TOM1 – Target of Myb1 membrane trafficking protein in Homo sapiens (entries 1 to 232 of 928)

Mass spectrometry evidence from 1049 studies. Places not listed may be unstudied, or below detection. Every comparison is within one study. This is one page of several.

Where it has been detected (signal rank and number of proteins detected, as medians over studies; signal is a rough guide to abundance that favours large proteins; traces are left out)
circulating osteoprogenitor cells — no. 250 of 2900 (1 study)
tonsil — no. 410 of 5000 (1 study)
soleus muscle — no. 490 of 4700 (2 studies, 340 to 640)
synovial fibroblasts — no. 460 of 4100 (2 studies, 400 to 510)
organotypic epidermis — no. 650 of 6700 (1 study)
carotid artery — no. 400 of 2200 (1 study)
iPSC-derived midbrain progenitor cells — no. 740 of 6700 (1 study)
skin organoid epidermis — no. 770 of 7100 (1 study)
HCA2 fibroblasts — no. 410 of 2000 (1 study)
colon cancer cells — no. 730 of 6100 (1 study)
esophageal epithelium — no. 480 of 2500 (1 study)
microglia — no. 820 of 7200 (1 study)
MNT-1 cells — no. 750 of 5800 (2 studies, 540 to 960)
iPSC-derived macrophages — no. 680 of 4500 (4 studies, 500 to 960)
entorhinal cortex — no. 720 of 4800 (1 study)
HGEK-16 gingival keratinocytes (Homo sapiens with Aggregatibacter actinomycetemcomitans) — no. 620 of 3300 (1 study)
macrophages — no. 690 of 3600 (2 studies, 670 to 700)
CA1 region of hippocampus — no. 860 of 5300 (1 study)
K029A cells — no. 970 of 6600 (1 study)
melanoma tumor — no. 620 of 2700 (1 study)
sputum — no. 570 of 2200 (2 studies, 490 to 660)
monocytes — no. 660 of 2900 (4 studies, 430 to 1300)
coronary artery smooth muscle cells — no. 760 of 3800 (1 study)
head and neck squamous cell carcinoma tumor — no. 1200 of 9200 (1 study)
Huh-7 Lunet cells — no. 650 of 2700 (1 study)
monocytes (Homo sapiens with Zika virus) — no. 680 of 2800 (1 study)
motor cortex — no. 730 of 3000 (1 study)
skin dermal-epidermal junction — no. 400 of 920 (1 study)
kidney tubulointerstitium — no. 1100 of 6800 (1 study)
osteoblasts — no. 1100 of 7100 (1 study)
skeletal muscle myotubes — no. 790 of 3400 (2 studies, 550 to 1000)
HGEK-16 gingival keratinocytes (Homo sapiens with Aggregatibacter aphrophilus with Aggregatibacter actinomycetemcomitans) — no. 810 of 3300 (1 study)
myoblasts (Homo sapiens with Zika virus) — no. 810 of 3300 (1 study)
HEK293T cells (Homo sapiens with Severe acute respiratory syndrome coronavirus 2) — no. 1000 of 5200 (1 study)
epidermis — no. 650 of 2100 (2 studies, 410 to 890)
substantia nigra — no. 1000 of 5000 (2 studies, 910 to 1100)
epidermis of skin equivalent — no. 870 of 3700 (1 study)
myoblasts — no. 840 of 3400 (1 study)
bone marrow mesenchymal stromal cells — no. 1000 of 4800 (2 studies, 640 to 1400)
iPSC-derived retinal pigment epithelium — no. 1300 of 7600 (1 study)
neutrophils — no. 850 of 3200 (3 studies, 740 to 950)
cartilage chondrocytes — no. 840 of 3100 (1 study)
adipocytes — no. 920 of 3700 (2 studies, 600 to 1200)
bone marrow mesenchymal progenitor cells — no. 890 of 3500 (1 study)
mature monocyte-derived dendritic cells (Homo sapiens with human herpesvirus 2) — no. 940 of 3800 (1 study)
cultured adipocytes — no. 1200 of 6000 (1 study)
thyroid gland — no. 990 of 4100 (2 studies, 450 to 1500)
monocyte-derived macrophages — no. 960 of 3900 (10 studies, middle half 740 to 1300)
HGEK-16 gingival keratinocytes (Homo sapiens with Aggregatibacter aphrophilus) — no. 890 of 3300 (1 study)
monocyte-derived mature dendritic cells (Homo sapiens with Human alphaherpesvirus 2) — no. 970 of 3900 (1 study)
right atrial appendage — no. 980 of 3900 (1 study)
bronchial epithelial cells (Homo sapiens with Severe acute respiratory syndrome-related coronavirus) — no. 1200 of 5400 (1 study)
right atrium — no. 1100 of 5200 (2 studies, 1100 to 1200)
monocyte-derived mature dendritic cells — no. 980 of 3900 (1 study)
left ventricle — no. 1100 of 5000 (5 studies, 820 to 1900)
mature monocyte-derived dendritic cells (Homo sapiens with human herpesvirus 1) — no. 970 of 3800 (1 study)
tear fluid — no. 870 of 3000 (5 studies, 420 to 1800)
monocyte-derived mature dendritic cells (Homo sapiens with Human alphaherpesvirus 1) — no. 990 of 3900 (1 study)
THP-1 macrophages — no. 1100 of 4800 (9 studies, middle half 860 to 1500)
HGEK-16 gingival keratinocytes — no. 890 of 3100 (1 study)
SK-BR-3 cells — no. 1200 of 5600 (3 studies, 910 to 3900)
hippocampus — no. 1000 of 4200 (3 studies, 980 to 1600)
lung tumor — no. 1100 of 4700 (5 studies, 1100 to 2200)
perirhinal cortex — no. 1200 of 4900 (1 study)
intestinal epithelial cell monolayers — no. 1200 of 5500 (1 study)
amygdala — no. 690 of 1700 (1 study)
bronchoalveolar lavage fluid — no. 730 of 1900 (4 studies, 460 to 1900)
olfactory neuroepithelial cells — no. 910 of 2900 (1 study)
bone marrow mesenchymal stem cells — no. 1100 of 4000 (3 studies, 750 to 1900)
dermal fibroblasts — no. 1200 of 5300 (8 studies, middle half 920 to 1700)
paraganglioma — no. 1000 of 3500 (1 study)
iris — no. 890 of 2800 (1 study)
stratum corneum — no. 1000 of 3500 (1 study)
SK-MEL-28 cells — no. 1800 of 11000 (1 study)
Tig120 fibroblasts — no. 1000 of 3500 (1 study)
mature monocyte-derived dendritic cells — no. 1100 of 3800 (1 study)
451Lu cells — no. 1100 of 4000 (1 study)
left atrium — no. 1300 of 5300 (1 study)
temporal cortex — no. 1200 of 4800 (2 studies, 980 to 1500)
tumor-associated macrophages — no. 1200 of 4700 (2 studies, 500 to 1900)
adipose-derived stem cells — no. 990 of 3100 (1 study)
adrenal medulla — no. 880 of 2400 (1 study)
middle temporal gyrus — no. 1000 of 3200 (1 study)
jejunal mucosa — no. 1400 of 6400 (1 study)
blood neutrophils — no. 1100 of 3900 (8 studies, middle half 850 to 1300)
bronchial epithelial cells (Homo sapiens with Severe acute respiratory syndrome coronavirus 2) — no. 1300 of 5400 (1 study)
cholangiocytes — no. 1600 of 7500 (1 study)
mesenchymal stem cells — no. 1300 of 4800 (4 studies, 850 to 1400)
iPSC-derived microglia — no. 1300 of 4800 (4 studies, 490 to 2000)
THP-1 cells (Homo sapiens with Mycobacterium marinum) — no. 1000 of 3100 (1 study)
esophagus — no. 960 of 2800 (6 studies, 530 to 1900)
sensorimotor cortex — no. 1000 of 3200 (1 study)
ERα-CALUX cells — no. 1300 of 4700 (1 study)
dorsolateral prefrontal cortex — no. 990 of 2800 (1 study)
HMy2.C1R cells — no. 1600 of 7700 (1 study)
heart left ventricle — no. 1200 of 4300 (4 studies, 860 to 2100)
retinal pigment epithelium — no. 1600 of 7100 (1 study)
bone marrow stromal cells — no. 1000 of 2800 (2 studies, 800 to 1200)
LGG275 astrocytoma cells — no. 1400 of 5300 (1 study)
brain — no. 1300 of 4700 (5 studies, 920 to 1600)
choroid plexus organoids — no. 1500 of 6300 (1 study)
skeletal muscle — no. 860 of 2000 (14 studies, middle half 600 to 1100)
ocular surface — no. 770 of 1600 (1 study)
dermis — no. 970 of 2500 (2 studies, 690 to 1300)
DKFZ-BT66 cells — no. 1500 of 5700 (1 study)
HMC3 cells — no. 1800 of 8100 (2 studies, 1300 to 2300)
NCI-H660 cells — no. 1900 of 9500 (1 study)
pancreatic neuroendocrine neoplasm — no. 1700 of 7000 (1 study)
brown adipocytes — no. 1100 of 3100 (1 study)
lentoid bodies — no. 1900 of 8700 (1 study)
skin — no. 1200 of 3400 (11 studies, middle half 1000 to 1400)
bile duct — no. 1400 of 4600 (1 study)
pancreatic stroma — no. 1500 of 5300 (1 study)
peripheral blood AML blasts — no. 1500 of 5500 (1 study)
type 2 skeletal muscle fibers — no. 900 of 1900 (1 study)
articular chondrocytes — no. 1700 of 7200 (1 study)
jejunal enterocytes — no. 1600 of 6200 (1 study)
mammary gland — no. 640 of 950 (1 study)
SaOS-2 cells — no. 1500 of 5400 (2 studies, 1400 to 1600)
MUTZ-3 cells — no. 1300 of 4200 (1 study)
white matter — no. 1300 of 3600 (3 studies, 560 to 2200)
intestinal organoid monolayers (Homo sapiens with microbial community) — no. 1700 of 6300 (1 study)
peripheral blood leukemia cells — no. 1600 of 5600 (3 studies, 1600 to 2000)
Ewing sarcoma cells — no. 1800 of 7300 (1 study)
coronary artery endothelial cells — no. 1300 of 3900 (4 studies, 1000 to 1400)
SGBS preadipocytes — no. 1100 of 2600 (1 study)
stem cell-derived cardiomyocyte aggregates — no. 1300 of 4000 (1 study)
Purkinje cells — no. 1200 of 3400 (1 study)
pancreatic islets — no. 1600 of 5200 (2 studies, 1100 to 2000)
granulosa cells — no. 1400 of 4000 (4 studies, 850 to 1800)
OV81.2 cells — no. 1800 of 7200 (1 study)
iPSC-derived cardiomyocytes — no. 1700 of 6000 (7 studies, 1300 to 2500)
oral squamous cell carcinoma — no. 1500 of 4600 (1 study)
pancreatic tumor — no. 1500 of 5100 (4 studies, 1300 to 2500)
endothelial cells — no. 1400 of 4300 (1 study)
gingiva — no. 820 of 1400 (1 study)
premotor cortex — no. 1300 of 3700 (1 study)
craniopharyngioma — no. 1300 of 3600 (1 study)
tear fluid and conjunctival cells — no. 720 of 1100 (1 study)
SK-OV-3 cells — no. 1200 of 2900 (3 studies, 1100 to 2300)
adrenal gland — no. 1700 of 6300 (3 studies, 1500 to 2300)
olfactory bulb — no. 1100 of 2700 (1 study)
intestine — no. 1100 of 2600 (1 study)
placental villi — no. 1200 of 3200 (1 study)
right ventricle myocardium — no. 1100 of 2600 (1 study)
MRC-5 cells — no. 1500 of 4700 (2 studies, 1000 to 2000)
low-density neutrophils — no. 1300 of 3200 (1 study)
regulatory T cells — no. 1200 of 3100 (1 study)
breast — no. 1100 of 2600 (5 studies, 300 to 3100)
prefrontal cortex — no. 900 of 1600 (3 studies, 670 to 3100)
BeWo b30 cells — no. 1400 of 4000 (1 study)
LNCaP cells — no. 1700 of 6000 (7 studies, 900 to 3400)
HepAD38 cells — no. 1500 of 4400 (1 study)
placental villi (Homo sapiens with Zika virus) — no. 1300 of 3200 (1 study)
U2OS cells — no. 1600 of 5200 (18 studies, middle half 1100 to 2200)
OMM2.5 cells — no. 1300 of 3400 (1 study)
myospheres — no. 1100 of 2500 (1 study)
prostate cancer organoids — no. 1900 of 7100 (1 study)
glomeruli — no. 1400 of 3800 (2 studies, 930 to 1900)
heart — no. 1300 of 3200 (4 studies, 910 to 2900)
occipital cortex — no. 1400 of 3800 (1 study)
BEAS-2B cells — no. 1700 of 5100 (2 studies, 1600 to 1700)
cardiac organoids — no. 1700 of 5200 (2 studies, 1000 to 2400)
SK-MEL-239 cells — no. 1600 of 4700 (1 study)
AML blasts — no. 1800 of 5800 (2 studies, 1200 to 2400)
cerebral cortex — no. 1700 of 5500 (5 studies, 1100 to 1900)
Huh7 cells — no. 2000 of 7300 (10 studies, middle half 1800 to 2800)
dental pulp stem cells — no. 1500 of 4400 (1 study)
hepatocytes — no. 1500 of 4300 (6 studies, 1400 to 2200)
glioblastoma tumor — no. 1300 of 3100 (1 study)
lung — no. 1400 of 3400 (9 studies, middle half 1300 to 1500)
glioblastoma cells — no. 1600 of 4800 (4 studies, 920 to 1800)
midbrain organoids — no. 1900 of 6300 (1 study)
high-grade glioma — no. 1400 of 3500 (2 studies, 1300 to 1500)
Huh7 cells (Homo sapiens with SARS coronavirus) — no. 1900 of 6500 (1 study)
kidney tubules — no. 1700 of 5000 (1 study)
HFFF-TERT fibroblasts (Homo sapiens with human cytomegalovirus) — no. 1800 of 5800 (1 study)
AC16 cells — no. 1900 of 6500 (2 studies, 1900 to 2000)
meibomian gland carcinoma cells — no. 1500 of 3800 (1 study)
bronchial epithelial cells — no. 1600 of 4600 (2 studies, 1300 to 2000)
hepatocyte-like cells — no. 1400 of 3300 (1 study)
left ventricle myocardium — no. 1300 of 2700 (2 studies, 1100 to 1400)
SNU-387 cells — no. 1900 of 6300 (2 studies, 1900 to 2000)
H1299 cells — no. 2100 of 7300 (3 studies, 1900 to 4500)
RCC4 cells — no. 1900 of 6300 (1 study)
gingival crevicular fluid (Homo sapiens with microbial community) — no. 1200 of 2500 (1 study)
dermal interstitial fluid — no. 880 of 1300 (1 study)
skin fibroblasts — no. 1500 of 3900 (8 studies, middle half 940 to 1800)
induced hepatocytes — no. 1900 of 5900 (1 study)
pleura — no. 1800 of 5500 (1 study)
kidney — no. 1400 of 3100 (8 studies, middle half 1200 to 1500)
dentate gyrus — no. 1700 of 4900 (1 study)
COR-L24 cells — no. 2300 of 8500 (1 study)
breast tumor — no. 1600 of 4100 (7 studies, 1100 to 3000)
hepatic stellate cells — no. 2000 of 6400 (1 study)
frontal cortex — no. 1600 of 3900 (4 studies, 660 to 2000)
NCI-H838 cells — no. 1400 of 3100 (1 study)
UPMM2 cells — no. 1400 of 3000 (1 study)
subcutaneous adipose tissue — no. 1400 of 3100 (4 studies, 880 to 2000)
ovarian tumor — no. 2200 of 7300 (3 studies, 1500 to 3800)
MRC-5 cells (Homo sapiens with Simian adenovirus Y25 with Severe acute respiratory syndrome coronavirus 2) — no. 2000 of 5900 (1 study)
carotid atherosclerotic plaque — no. 1700 of 4400 (1 study)
muscle-tendon tissue — no. 1400 of 3000 (1 study)
liver spheroids — no. 2000 of 5900 (1 study)
cortical organoids — no. 1800 of 4900 (4 studies, 1400 to 2600)
RERF-LC-KJ cells — no. 1500 of 3300 (1 study)
pancreas — no. 1700 of 4500 (5 studies, 1500 to 2600)
kidney cortex — no. 1800 of 4600 (2 studies, 1700 to 1800)
type 1 skeletal muscle fibers — no. 1100 of 1900 (1 study)
aortic endothelial cells — no. 2000 of 6100 (2 studies, 1400 to 2700)
aortic valve — no. 1600 of 3800 (1 study)
stem cell-derived islets — no. 1800 of 4700 (1 study)
liver metastasis — no. 2200 of 7000 (1 study)
U-87 MG cells — no. 2200 of 7400 (3 studies, 680 to 3000)
endothelial colony forming cells — no. 2400 of 8300 (1 study)
internal thoracic artery endothelial cells — no. 1400 of 3000 (1 study)
LX-2 cells — no. 2300 of 7300 (2 studies, 1900 to 2700)
peripheral blood mononuclear cells — no. 2100 of 6100 (4 studies, 1800 to 2900)
liver endothelial cells — no. 2500 of 8400 (1 study)
induced regulatory T cells — no. 1600 of 3500 (1 study)
ileum — no. 1600 of 3500 (1 study)
parietal cortex — no. 1600 of 3700 (1 study)
tumor — no. 2100 of 6200 (1 study)
MM.1S cells — no. 2100 of 5900 (7 studies, 1700 to 2600)
skeletal muscle fibers — no. 1300 of 2300 (6 studies, 420 to 1600)
patient-derived tumoroids — no. 2200 of 6600 (1 study)
leukemic stem/progenitor cells — no. 2400 of 7800 (1 study)
EBC-1 cells — no. 1900 of 5000 (2 studies, 1100 to 2800)
QH cells — no. 1600 of 3500 (1 study)
JJN-3 cells — no. 2500 of 8400 (1 study)
blood outgrowth endothelial cells — no. 2500 of 8300 (1 study)
cardiac fibroblasts — no. 1500 of 3200 (2 studies, 1400 to 1600)